# C4B63_97g19, Pyruvate dehydrogenase E1 component subunit alpha, Trypanosoma cruzi

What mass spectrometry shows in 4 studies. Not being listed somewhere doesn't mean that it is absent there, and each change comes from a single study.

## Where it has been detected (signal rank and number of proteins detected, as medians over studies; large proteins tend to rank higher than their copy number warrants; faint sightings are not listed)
  cultured cells [#160 of 3200 (1 study)]
  cultured cells (Trypanosoma cruzi with Rattus norvegicus) [#200 of 3100 (1 study)]
  trypomastigotes [#360 of 2300 (1 study)]

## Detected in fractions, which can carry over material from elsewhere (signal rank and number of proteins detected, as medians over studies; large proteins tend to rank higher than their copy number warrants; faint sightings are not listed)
  cultured cells, soluble fraction [#160 of 2000 (1 study)]

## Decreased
  cell-derived trypomastigotes vs epimastigotes, in Trypanosoma cruzi Sylvio X10 cell culture-derived trypomastigotes from infected H9-C2 cardiomyocyte cultures vs Trypanosoma cruzi Sylvio X10 epimastigotes from axenic culture: 1.6x (n=4)

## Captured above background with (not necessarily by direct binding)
  eIF4E3-GFP pull-down vs GFP alone, nutritional stress, in tag pull-downs from Trypanosoma cruzi Dm28c epimastigotes expressing GFP-tagged proteins: 2.4x (n=3)